# Proteome of the mouse stomach, pooled across four adult ages (rows 1–294 of 7666)

Stomachs were dissected from saline-perfused mice aged 4, 8, 12 and 20 months and analysed whole, wall and lining together. Proteins were trypsin-digested and measured by label-free data-independent acquisition mass spectrometry. The four ages are pooled to describe the adult stomach.

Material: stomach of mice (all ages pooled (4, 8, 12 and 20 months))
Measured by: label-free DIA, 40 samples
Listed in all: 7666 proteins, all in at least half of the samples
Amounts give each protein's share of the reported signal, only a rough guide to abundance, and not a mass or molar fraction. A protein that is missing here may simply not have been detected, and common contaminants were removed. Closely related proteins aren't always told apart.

1. Actb: 4%
2. Pgc: 3.7%
3. H2ax: 2.5%
4. H3-5/H3c1/H3c2/…: 1.7%
5. H4c1: 1.6%
6. Gapdh: 1.2%
7. Eef1a1: 0.97%
8. Tpm1: 0.91%
9. Alb: 0.85%
10. Myl6: 0.83%
11. Slc25a5: 0.79%
12. Tagln: 0.79%
13. Atp5f1b: 0.73%
14. Acta2: 0.68%
15. Atp5f1a: 0.67%
16. Atp4a: 0.66%
17. Ckb: 0.63%
18. Slc25a3: 0.6%
19. Gsto1: 0.6%
20. Tff1: 0.59%
21. Mdh1: 0.55%
22. Gsta4: 0.5%
23. Hbb-bs: 0.5%
24. Ppia: 0.48%
25. Myl9: 0.46%
26. H2bc18: 0.46%
27. Ldha: 0.46%
28. Des: 0.45%
29. Myh11: 0.45%
30. Cnn1: 0.44%
31. H1-2: 0.43%
32. Atp4b: 0.42%
33. Gkn2: 0.42%
34. Flna: 0.41%
35. Pkm: 0.38%
36. Tuba1c: 0.36%
37. Cox5a: 0.32%
38. Gkn1: 0.32%
39. H2ac20/Hist2h2aa1: 0.31%
40. Mdh2: 0.29%
41. Gsta1: 0.28%
42. Agr2: 0.28%
43. Tpm2: 0.28%
44. Aco2: 0.28%
45. Ca2: 0.28%
46. Ywhaz: 0.28%
47. Krt19: 0.27%
48. Cox6b1: 0.27%
49. Tubb4b: 0.27%
50. Hsp90ab1: 0.26%
51. Gstm2: 0.26%
52. Hspa5: 0.25%
53. Fabp5: 0.25%
54. Mtco2: 0.25%
55. Krt8: 0.25%
56. Dstn: 0.25%
57. Eno1: 0.24%
58. Tpi1: 0.24%
59. Cox4i1: 0.24%
60. Csrp1: 0.23%
61. Cbr1: 0.22%
62. Prdx1: 0.22%
63. Chia: 0.22%
64. Ezr: 0.22%
65. Hspa8: 0.21%
66. Cyb5r3: 0.21%
67. Gstp1: 0.21%
68. Vim: 0.2%
69. H1-4: 0.2%
70. Vdac2: 0.19%
71. Hadh: 0.19%
72. Mif: 0.19%
73. Ckmt1: 0.19%
74. Cox6c: 0.19%
75. Hba-a1: 0.19%
76. Atp5pd: 0.18%
77. Uqcrc1: 0.18%
78. Tubb3: 0.18%
79. Atp5c1: 0.18%
80. H2ac4/H2ac6/H2ac7/…: 0.18%
81. Nme1: 0.17%
82. Ghrl: 0.17%
83. Atp5mf: 0.17%
84. Tagln2: 0.17%
85. Cs: 0.17%
86. Ndufa4: 0.17%
87. Eef2: 0.16%
88. Rab14: 0.16%
89. Pdia2: 0.16%
90. Prdx5: 0.16%
91. Atp5po: 0.16%
92. Prdx4: 0.16%
93. Actn4: 0.16%
94. Arhgdia: 0.16%
95. H1-0: 0.15%
96. Aldh6a1: 0.15%
97. Vdac1: 0.15%
98. Gsta3: 0.15%
99. Aldoa: 0.15%
100. Pla2g1b: 0.15%
101. Pfn1: 0.14%
102. Etfb: 0.14%
103. Bcat2: 0.14%
104. Atp5f1d: 0.14%
105. Cox5b: 0.14%
106. Rplp1: 0.14%
107. Hnrnpa2b1: 0.13%
108. Tkt: 0.13%
109. Ctse: 0.13%
110. Gstm1: 0.13%
111. Cyc1: 0.13%
112. Pdia3: 0.13%
113. Acat1: 0.13%
114. Calm1/Calm2/Calm3: 0.13%
115. Pgam1: 0.12%
116. Ptgr1: 0.12%
117. Fhl1: 0.12%
118. Uqcrc2: 0.12%
119. Tf: 0.12%
120. Serpina1d: 0.12%
121. Ywhaq: 0.12%
122. Hsp90b1: 0.12%
123. Oxct1: 0.12%
124. Tuba4a: 0.12%
125. Psap: 0.12%
126. Etfa: 0.11%
127. Hspb1: 0.11%
128. Acaa2: 0.11%
129. Mylk: 0.11%
130. Hspd1: 0.11%
131. Cycs: 0.11%
132. Cfl1: 0.11%
133. Lgals7: 0.11%
134. Atpif1: 0.11%
135. P4hb: 0.11%
136. Rps9: 0.11%
137. Sod1: 0.11%
138. Sdhb: 0.11%
139. Myh10: 0.11%
140. Pdia6: 0.11%
141. Ces2c: 0.11%
142. Aldh2: 0.11%
143. Ppib: 0.11%
144. Uqcrfs1: 0.11%
145. Atp1a1: 0.1%
146. Rpsa: 0.1%
147. Vcl: 0.1%
148. Suclg1: 0.1%
149. Psca: 0.1%
150. Rps18: 0.1%
151. Pcbp1: 0.099%
152. Idh2: 0.097%
153. Gsn: 0.097%
154. Sdha: 0.097%
155. Ldhb: 0.095%
156. Slc25a4: 0.094%
157. Atp5pb: 0.094%
158. Lum: 0.094%
159. Rab35: 0.094%
160. Rpl21: 0.094%
161. Got2: 0.093%
162. Rpl22: 0.093%
163. Rpl14: 0.093%
164. Rps3: 0.093%
165. Aldh1a1: 0.092%
166. Calr: 0.089%
167. Chil4: 0.089%
168. Rps20: 0.088%
169. Anxa5: 0.088%
170. Hspa9: 0.088%
171. Sult1c2: 0.088%
172. Cald1: 0.087%
173. Rpl18: 0.086%
174. Pdlim3: 0.086%
175. Ndufa13: 0.086%
176. Txn: 0.086%
177. Pdha1: 0.086%
178. Lgals1: 0.085%
179. Hmgb1: 0.085%
180. Eif5a: 0.085%
181. Hadha: 0.084%
182. Cltc: 0.084%
183. Rack1: 0.084%
184. Map3k19: 0.084%
185. Rps7: 0.083%
186. Echs1: 0.083%
187. Prdx2: 0.083%
188. Atp5pf: 0.082%
189. Rnh1: 0.082%
190. Hadhb: 0.082%
191. Prdx6: 0.081%
192. Hint1: 0.081%
193. Fh: 0.08%
194. Lgals2: 0.08%
195. Dcn: 0.08%
196. Ndufs3: 0.079%
197. Rps25: 0.079%
198. Krt18: 0.078%
199. Rpl7a: 0.078%
200. Pdhb: 0.077%
201. Uqcrb: 0.077%
202. Lmna: 0.077%
203. Arf1: 0.077%
204. Anxa2: 0.076%
205. Rpl35a: 0.076%
206. Pgk1: 0.076%
207. Dbi: 0.076%
208. Rps5: 0.076%
209. Rps3a: 0.075%
210. Rab11b: 0.075%
211. Prdx3: 0.075%
212. Rps26: 0.074%
213. Eif4a1: 0.074%
214. Rpl4: 0.074%
215. Hsd17b10: 0.074%
216. Sod2: 0.073%
217. Rps21: 0.073%
218. Rac1: 0.073%
219. Lpp: 0.073%
220. Tubb5: 0.073%
221. S100a6: 0.073%
222. Ndufb10: 0.073%
223. Glul: 0.072%
224. Atp5f1e: 0.072%
225. Rpl31: 0.072%
226. Pdlim7: 0.071%
227. Rpl3: 0.07%
228. Rpl10a: 0.07%
229. Rpl12: 0.07%
230. Rpl30: 0.07%
231. Rpl6: 0.07%
232. Muc5ac: 0.07%
233. Rps8: 0.069%
234. Eef1g: 0.069%
235. Rps6: 0.069%
236. Dlat: 0.069%
237. Rps15a: 0.068%
238. Acadl: 0.068%
239. Gna13: 0.068%
240. Fkbp1a: 0.067%
241. Ogdh: 0.067%
242. Rpl11: 0.067%
243. Sfxn3: 0.067%
244. Tln1: 0.066%
245. Rps4x: 0.066%
246. Hspe1: 0.066%
247. Dlst: 0.066%
248. Taldo1: 0.066%
249. Akr1b1: 0.065%
250. Clic6: 0.065%
251. Ran: 0.065%
252. Rplp2: 0.065%
253. Uqcrq: 0.064%
254. Atp5me: 0.064%
255. Eef1d: 0.064%
256. Myl1: 0.064%
257. Pebp1: 0.064%
258. Rpl13: 0.063%
259. Actn1: 0.063%
260. Rps14: 0.063%
261. Rps13: 0.063%
262. Rpl7: 0.062%
263. Vcp: 0.062%
264. Rpl18a: 0.061%
265. Ndufv2: 0.061%
266. Wdr1: 0.061%
267. Rpl5: 0.061%
268. Esd: 0.06%
269. Aoc3: 0.06%
270. Cdc42: 0.059%
271. Ctsd: 0.059%
272. Idh3a: 0.059%
273. Rpl13a: 0.059%
274. Actr2: 0.059%
275. Dld: 0.059%
276. Rpl8: 0.059%
277. Atp5mg: 0.058%
278. Rhoa: 0.057%
279. Rpl23: 0.056%
280. Ndufs1: 0.056%
281. Park7: 0.056%
282. Uqcrh: 0.056%
283. Idh3g: 0.056%
284. Lasp1: 0.055%
285. Anxa10: 0.055%
286. Rpl26: 0.055%
287. Dynll1: 0.055%
288. Phb2: 0.054%
289. Nme2: 0.054%
290. Palld: 0.054%
291. Rps12: 0.054%
292. Anxa4: 0.053%
293. Hibadh: 0.053%
294. Akr1a1: 0.052%

Products of the gastric glands stand out. Chief cells contribute the protease gastricsin (Pgc), parietal cells contribute both subunits of the proton pump (Atp4a, Atp4b), and the surface mucous cells contribute gastrokines 1 and 2 and trefoil factor 1. Smooth-muscle proteins such as Myh11, desmin, calponin and transgelin reflect the muscular wall.